LOC_Os11g05556 – signal-recognition-particle GTPase, Oryza sativa

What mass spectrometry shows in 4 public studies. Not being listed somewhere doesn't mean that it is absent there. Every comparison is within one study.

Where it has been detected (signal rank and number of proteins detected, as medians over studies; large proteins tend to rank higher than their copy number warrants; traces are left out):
* leaf  #770 of 4500 (2 studies, 620 to 910)
* seedling  #1100 of 4200 (1 study)
* shoot  #1400 of 4300 (1 study)
* shoot (Oryza sativa with Rhizoctonia solani)  #1600 of 4300 (1 study)
* leaf (Oryza sativa with Magnaporthe oryzae)  #1600 of 2300 (1 study)